Title: Platelet-activating factor acetylhydrolase IB subunit alpha1 (pafah1b3), Danio rerio

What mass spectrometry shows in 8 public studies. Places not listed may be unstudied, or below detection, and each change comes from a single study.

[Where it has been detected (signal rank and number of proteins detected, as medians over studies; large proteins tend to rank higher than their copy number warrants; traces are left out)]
- endothelial cells  no. 890 of 2000 (1 study)
- gastrointestinal tract  no. 1100 of 1700 (1 study)
- larva  no. 2100 of 6000 (1 study)
- eye  no. 1600 of 2700 (1 study)
- PAC2 cells  no. 3200 of 6400 (1 study)
- larval trunk  no. 3300 of 5700 (1 study)
- ventricle  no. 3300 of 5000 (1 study)
- liver  no. 3600 of 5200 (1 study)
- atrium  no. 3700 of 5300 (1 study)